Title: GRound-Like (Grd related) (grl-20) in Caenorhabditis elegans

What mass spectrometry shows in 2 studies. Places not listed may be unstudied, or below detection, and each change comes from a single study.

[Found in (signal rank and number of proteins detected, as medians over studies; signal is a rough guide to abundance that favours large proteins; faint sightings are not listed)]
  dauer larva — rank 1000 of 3100 (1 study)

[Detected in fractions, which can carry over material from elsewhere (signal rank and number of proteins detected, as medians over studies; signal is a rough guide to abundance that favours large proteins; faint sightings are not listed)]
  whole-animal lysate, soluble fraction — rank 850 of 4000 (1 study)

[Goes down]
  L3 larvae (exiting dauer) vs dauer larvae [whole daf-2(e1370) mutant Caenorhabditis elegans larvae]: quantified only in dauer (n=3)